Neurospora crassa Large ribosomal subunit protein uL3m (mrpl9) [Q1K8T6]

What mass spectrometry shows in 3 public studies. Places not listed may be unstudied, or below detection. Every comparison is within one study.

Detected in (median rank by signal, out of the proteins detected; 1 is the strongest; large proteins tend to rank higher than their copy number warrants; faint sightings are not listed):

  cultured cells | no. 1100 of 3200 (2 studies, 660 to 1600)
  mycelium | no. 1700 of 3600 (1 study)
  conidia | no. 2200 of 3600 (1 study)